== WW domain-binding protein 2 (WBP2), Homo sapiens [Q969T9] (entries 1 to 230 of 690) ==

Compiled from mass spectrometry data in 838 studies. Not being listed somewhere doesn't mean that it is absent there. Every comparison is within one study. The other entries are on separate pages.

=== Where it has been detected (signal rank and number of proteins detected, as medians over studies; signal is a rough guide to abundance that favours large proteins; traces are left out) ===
reticulocytes; no. 200 of 1200 (1 study)
LX-2 cells; no. 660 of 7300 (2 studies, 500 to 820)
platelets; no. 460 of 3100 (5 studies, 320 to 930)
prefrontal cortex; no. 610 of 5100 (2 studies, 520 to 700)
iPSC-derived dopaminergic neurons; no. 830 of 8800 (1 study)
bone marrow reticulocytes; no. 390 of 1700 (1 study)
red blood cells; no. 270 of 800 (4 studies, 220 to 290)
dorsolateral prefrontal cortex; no. 540 of 2800 (1 study)
LPS141 cells; no. 880 of 6600 (1 study)
substantia nigra; no. 770 of 4800 (3 studies, 400 to 1900)
Flp-In 293 cells; no. 980 of 7700 (1 study)
IMR-90 cells; no. 990 of 7500 (1 study)
pelvis bone marrow; no. 850 of 5500 (1 study)
medulloblastoma tumor; no. 1000 of 8300 (1 study)
HMy2.C1R cells; no. 1000 of 7700 (1 study)
lens; no. 360 of 880 (2 studies, 170 to 540)
microglia; no. 1000 of 7200 (1 study)
HEL cells; no. 910 of 5500 (1 study)
neurons; no. 940 of 5800 (1 study)
MAST109 cells; no. 1200 of 8700 (1 study)
hippocampus; no. 830 of 4100 (3 studies, 760 to 1100)
Merkel cell carcinoma xenograft tumor (Homo sapiens with Mus musculus); no. 1300 of 11000 (1 study)
HEK293 Flp-In cells; no. 1200 of 8400 (1 study)
double-positive cells; no. 990 of 5800 (1 study)
jejunal enteroids; no. 1100 of 6700 (1 study)
brainstem; no. 850 of 4000 (1 study)
frontal cortex; no. 770 of 3300 (5 studies, 660 to 1500)
blood; no. 640 of 2200 (2 studies, 630 to 660)
H460 cells; no. 1100 of 6500 (1 study)
infected red blood cells (Plasmodium falciparum with Homo sapiens); no. 610 of 1900 (1 study)
SK-MEL-2 cells; no. 1100 of 6600 (1 study)
neural retina; no. 400 of 810 (1 study)
white matter; no. 790 of 3100 (4 studies, 290 to 820)
sweat; no. 440 of 920 (2 studies, 430 to 450)
CaOV3 cells; no. 1000 of 5000 (1 study)
KCNR cells; no. 1400 of 8700 (1 study)
vertebra; no. 1100 of 5700 (1 study)
SNU-387 cells; no. 1300 of 6300 (2 studies, 1200 to 1300)
occipital artery; no. 1000 of 4200 (1 study)
GAMG cells; no. 1400 of 7400 (1 study)
skull bone marrow; no. 1100 of 4300 (1 study)
ES-2 cells; no. 1200 of 4800 (1 study)
cerebral cortex; no. 1200 of 5500 (5 studies, 430 to 1300)
intestinal organoid monolayers (Homo sapiens with microbial community); no. 1300 of 6300 (1 study)
AC16 cells; no. 1400 of 6500 (2 studies, 1300 to 1400)
HL-60 cells; no. 1200 of 4800 (2 studies, 430 to 1900)
interventricular septum; no. 1300 of 5400 (1 study)
cerebrospinal fluid; no. 530 of 980 (10 studies, middle half 490 to 700)
surgical drain fluid; no. 710 of 1700 (1 study)
telencephalic organoids; no. 1300 of 5900 (1 study)
blood platelets; no. 770 of 1900 (3 studies, 770 to 1700)
blood neutrophils; no. 1000 of 3500 (10 studies, middle half 570 to 1300)
exocrine pancreas; no. 1400 of 5800 (2 studies, 1200 to 1500)
MV4-11 cells; no. 1500 of 6700 (5 studies, 970 to 2900)
myocardium; no. 960 of 2800 (1 study)
Ramos cells; no. 1400 of 5500 (4 studies, 910 to 2200)
frontal lobe; no. 1000 of 3000 (1 study)
heart; no. 1200 of 4200 (3 studies, 910 to 1200)
T47D cells; no. 1400 of 5600 (5 studies, 730 to 3500)
dentate gyrus; no. 1300 of 4900 (1 study)
MFM223 and MDA-MB-231 cells; no. 1500 of 6900 (1 study)
NIH:OVCAR-3 cells; no. 1300 of 4900 (1 study)
vertebra bone marrow; no. 1400 of 5400 (1 study)
motor cortex; no. 1000 of 3000 (1 study)
drain fluid; no. 720 of 1500 (1 study)
skull; no. 1200 of 4200 (2 studies, 1100 to 1400)
iPSC-derived midbrain dopaminergic neurons; no. 1600 of 6800 (2 studies, 1400 to 1700)
monocyte-derived macrophages; no. 1500 of 5700 (7 studies, 1100 to 2300)
adrenal gland; no. 1600 of 6900 (2 studies, 680 to 2600)
Mast97 cells; no. 1800 of 8700 (1 study)
temporal artery; no. 1300 of 4200 (1 study)
thrombus; no. 830 of 1800 (2 studies, 680 to 980)
epidermis; no. 1000 of 2600 (1 study)
PC-3 cells; no. 1600 of 6600 (8 studies, middle half 1400 to 1900)
tear fluid; no. 1000 of 2700 (4 studies, 1000 to 1500)
skeletal muscle fibers; no. 990 of 2400 (1 study)
peripheral blood mononuclear cells; no. 1600 of 5900 (5 studies, 820 to 3200)
SH-SY5Y cells; no. 1700 of 7300 (14 studies, middle half 1200 to 2000)
stratum corneum; no. 1200 of 3500 (1 study)
pelvis; no. 1500 of 5400 (1 study)
neutrophils; no. 1100 of 3100 (4 studies, 550 to 1700)
prostate cancer cells; no. 1600 of 5800 (2 studies, 1300 to 1900)
heart left ventricle; no. 1300 of 4000 (4 studies, 1200 to 1700)
JHOC-5 cells; no. 1700 of 6900 (2 studies, 1400 to 2100)
pluripotent stem cells; no. 1600 of 5600 (1 study)
gingival fibroblasts (Homo sapiens with Human alphaherpesvirus 1); no. 1500 of 5200 (1 study)
iPSC-derived macrophages; no. 1400 of 4500 (4 studies, 860 to 1600)
DAOY cells; no. 1800 of 7000 (1 study)
lymphoma cell lines; no. 2000 of 9100 (1 study)
meninges; no. 1200 of 3100 (1 study)
SaOS-2 cells; no. 1800 of 7000 (1 study)
iPSC-derived microglia; no. 1700 of 6500 (3 studies, 1300 to 2700)
subcutaneous adipose tissue; no. 1500 of 4800 (2 studies, 970 to 2000)
thoracic aorta; no. 1800 of 6800 (1 study)
glioblastoma cells; no. 1800 of 6800 (4 studies, 610 to 4100)
H1299 cells; no. 1900 of 7500 (2 studies, 1600 to 2200)
sputum; no. 1100 of 2600 (1 study)
tumor-associated macrophages; no. 1500 of 4700 (2 studies, 1400 to 1600)
mature monocyte-derived dendritic cells (Homo sapiens with human herpesvirus 2); no. 1400 of 3800 (1 study)
monocyte-derived mature dendritic cells; no. 1400 of 3900 (1 study)
HCC1937 cells; no. 1400 of 4100 (1 study)
THP-1 cells; no. 1600 of 5100 (13 studies, middle half 1300 to 2300)
LNCaP cells; no. 1800 of 6300 (4 studies, 1500 to 2500)
CD4+ CAR-T cells; no. 1600 of 5100 (1 study)
jejunal enterocytes; no. 1800 of 6200 (1 study)
lung; no. 1900 of 7300 (4 studies, 1500 to 3300)
left ventricle myocardium; no. 1200 of 2700 (2 studies, 810 to 1600)
brain; no. 1600 of 5100 (3 studies, 360 to 1800)
MEG-01 cells; no. 1900 of 7300 (2 studies, 1300 to 2500)
A549-ACE2 cells (Homo sapiens with Severe acute respiratory syndrome-related coronavirus); no. 1700 of 5700 (1 study)
monocyte-derived mature dendritic cells (Homo sapiens with Human alphaherpesvirus 2); no. 1400 of 3900 (1 study)
gingival crevicular fluid (Homo sapiens with microbial community); no. 1100 of 2500 (1 study)
coronary artery smooth muscle cells; no. 1400 of 4000 (1 study)
iPSC-derived cardiomyocyte differentiation culture; no. 1500 of 4400 (1 study)
colorectal tumor; no. 2100 of 8000 (2 studies, 1700 to 2400)
monocyte-derived mature dendritic cells (Homo sapiens with Human alphaherpesvirus 1); no. 1400 of 3900 (1 study)
Jurkat cells; no. 1900 of 6700 (12 studies, middle half 1400 to 2000)
left ventricle; no. 1700 of 5000 (5 studies, 1500 to 2000)
small airway; no. 1200 of 2600 (1 study)
U-87 MG cells; no. 2100 of 7900 (2 studies, 1800 to 2400)
iPSC-derived retinal pigment epithelium; no. 2000 of 7600 (1 study)
22Rv1 cells; no. 1700 of 5200 (5 studies, 640 to 2200)
A549-ACE2 cells (Homo sapiens with Severe acute respiratory syndrome coronavirus 2); no. 1800 of 5700 (3 studies, 1800 to 2800)
HEK293 cells; no. 1900 of 6700 (36 studies, middle half 1500 to 2500)
prostate cancer organoids; no. 2000 of 7100 (1 study)
valve interstitial cells; no. 2100 of 7600 (1 study)
A549-ACE2 cells; no. 1800 of 5700 (3 studies, 1800 to 2700)
THP-1 macrophages; no. 1700 of 5200 (6 studies, 1100 to 2100)
neuroblastoma cells; no. 1200 of 2300 (2 studies, 510 to 1800)
articular chondrocytes; no. 2100 of 7200 (1 study)
aortic valve; no. 1500 of 3800 (1 study)
THP-1 macrophages (Homo sapiens with Vaccinia virus); no. 2100 of 7200 (1 study)
granulosa cells; no. 1400 of 3400 (3 studies, 1400 to 2000)
MOLM-13 cells; no. 1900 of 5800 (3 studies, 1100 to 3200)
iPSC-derived neurons; no. 2000 of 6600 (5 studies, 1100 to 3400)
pericytes (Homo sapiens with Severe acute respiratory syndrome coronavirus 2); no. 2000 of 6500 (1 study)
left atrium; no. 1800 of 5300 (1 study)
skin; no. 1800 of 5000 (4 studies, 390 to 2000)
EA.hy926 cells; no. 2200 of 7900 (2 studies, 2100 to 2400)
intestinal epithelial cell monolayers; no. 1900 of 5500 (1 study)
pericytes (Homo sapiens with Human immunodeficiency virus 1 with Severe acute respiratory syndrome coronavirus 2); no. 2100 of 6500 (1 study)
MDA-MB-468 cells; no. 1900 of 5600 (5 studies, 1600 to 3600)
K562 cells; no. 2100 of 6900 (16 studies, middle half 1700 to 2800)
low-density neutrophils; no. 1500 of 3200 (1 study)
intrahepatic cholangiocarcinoma cell lines; no. 1300 of 2700 (1 study)
cultured adipocytes; no. 2000 of 6000 (1 study)
NCI-H1975 cells; no. 2300 of 7900 (1 study)
skin organoid epidermis; no. 2200 of 7100 (1 study)
kidney; no. 1900 of 5400 (2 studies, 1500 to 2300)
KGN cells; no. 1700 of 4200 (2 studies, 1300 to 2100)
brain microvascular endothelial cells; no. 1800 of 5100 (4 studies, 1800 to 1900)
cardiac endothelial cells; no. 2400 of 8400 (1 study)
melanoma; no. 2200 of 7300 (3 studies, 1500 to 2300)
cardiac fibroblasts; no. 1600 of 3900 (1 study)
SW480 cells; no. 2300 of 7400 (6 studies, 1800 to 3000)
umbilical vein endothelial cells; no. 2000 of 5600 (4 studies, 910 to 2300)
colon cancer cells; no. 2100 of 6100 (1 study)
kidney endothelial cells; no. 2400 of 8500 (1 study)
uterine fluid; no. 1300 of 2400 (1 study)
SKOV3-IP1 cells; no. 2100 of 6300 (1 study)
PANC-1 cells; no. 2300 of 7200 (4 studies, 1300 to 2900)
lung endothelial cells; no. 2500 of 8500 (1 study)
LNCaP AI cells; no. 2200 of 6700 (1 study)
T-REx-293 cells; no. 2200 of 7100 (2 studies, 1700 to 2800)
A549 cells; no. 2200 of 6700 (20 studies, middle half 1700 to 2800)
cerebellum; no. 1600 of 3700 (5 studies, 760 to 2600)
HMEC-1 cells; no. 1500 of 3300 (1 study)
NCI-H292 cells; no. 2100 of 6000 (1 study)
MDA-MB-231 cells; no. 1900 of 4900 (27 studies, middle half 1600 to 2200)
LS174T cells; no. 2100 of 6000 (1 study)
SK-MEL-147 cells; no. 2400 of 8000 (1 study)
jejunal mucosa; no. 2200 of 6400 (1 study)
PNT1A cells; no. 2000 of 5300 (1 study)
pancreatic islets; no. 2100 of 5800 (2 studies, 1800 to 2300)
anterior lens capsule; no. 2000 of 5500 (1 study)
MCF-7 cells; no. 2200 of 6500 (18 studies, middle half 1400 to 2900)
OCI-AML3 cells; no. 1800 of 4300 (3 studies, 1700 to 3600)
A431 cells; no. 2200 of 6200 (2 studies, 1600 to 2700)
lung tumor; no. 2200 of 6600 (3 studies, 1800 to 3300)
Ishikawa cells; no. 1700 of 3900 (1 study)
hematopoietic stem cells; no. 1600 of 3500 (1 study)
CD4+ T cells; no. 2400 of 7700 (2 studies, 1300 to 3600)
UM-UC-3 cells; no. 2000 of 5200 (1 study)
giant cell tumor of bone cells; no. 2300 of 7000 (1 study)
premotor cortex; no. 1700 of 3700 (1 study)
Calu-3 cells (Homo sapiens with Severe acute respiratory syndrome coronavirus 2); no. 2400 of 7400 (3 studies, 1800 to 2800)
skin tumor; no. 2200 of 6500 (1 study)
MDA-MB-415 cells; no. 1800 of 4000 (1 study)
osteoblasts; no. 2400 of 7100 (1 study)
pericytes; no. 2300 of 6500 (1 study)
A375 cells; no. 2200 of 6000 (12 studies, middle half 1900 to 2800)
induced neurons; no. 2300 of 6700 (4 studies, 1500 to 3000)
liver endothelial cells; no. 2600 of 8400 (1 study)
CD8+ CAR-T cells; no. 2200 of 6400 (1 study)
BT-549 cells; no. 2400 of 7000 (3 studies, 2100 to 2900)
THP-1 cells (Homo sapiens with Mycobacterium marinum); no. 1600 of 3100 (1 study)
NB4 cells; no. 1800 of 3800 (1 study)
aortic endothelial cells; no. 2600 of 8600 (1 study)
epidermal keratinocytes; no. 1700 of 3400 (2 studies, 1500 to 1800)
colon goblet cells; no. 2300 of 6800 (1 study)
HEK293T cells; no. 2300 of 6300 (28 studies, middle half 1700 to 2600)
medulloblastoma; no. 2500 of 7700 (2 studies, 1000 to 4000)
differentiated neural progenitor cells; no. 2200 of 5900 (1 study)
pancreatic stellate cells; no. 1900 of 4200 (1 study)
A-498 cells; no. 2500 of 7400 (1 study)
neuroepithelial stem cells; no. 1600 of 3200 (1 study)
U937 cells; no. 2500 of 7300 (1 study)
Hs 578T cells; no. 2200 of 5500 (1 study)
Ewing sarcoma cells; no. 2500 of 7300 (1 study)
right atrium; no. 2100 of 5200 (2 studies, 2100 to 2200)
olfactory bulb; no. 1600 of 3000 (2 studies, 1300 to 2000)
foreskin fibroblasts; no. 2500 of 7200 (1 study)
brain endothelial cells; no. 2700 of 8500 (1 study)
dermal fibroblasts; no. 2300 of 5800 (7 studies, 1100 to 3700)
Kasumi-1 cells; no. 2000 of 4500 (3 studies, 1800 to 3500)
cholangiocytes; no. 2600 of 7500 (1 study)
OVSAHO cells; no. 2100 of 5000 (1 study)
DLD-1 cells; no. 2800 of 8900 (3 studies, 2700 to 3200)
luminal progenitor cells; no. 2300 of 5800 (1 study)
A549 cells (Homo sapiens with Influenza A virus); no. 2500 of 7100 (4 studies, 1800 to 5200)
MelJuSo cells; no. 2400 of 6700 (1 study)
memory T cells; no. 2200 of 5500 (1 study)
U251 cells; no. 2200 of 5400 (3 studies, 1900 to 2400)
SK-N-BE(2) cells; no. 2400 of 6600 (2 studies, 1600 to 3300)
cartilage chondrocytes; no. 1700 of 3100 (1 study)
SK-N-SH cells; no. 1700 of 3300 (1 study)
monocytes; no. 1800 of 3400 (2 studies, 1600 to 1900)
mature monocyte-derived dendritic cells; no. 1900 of 3800 (1 study)
RPE1 cells; no. 2200 of 5100 (2 studies, 2000 to 2300)
Huh7 xenograft tumor (Homo sapiens with Mus musculus); no. 2000 of 4400 (1 study)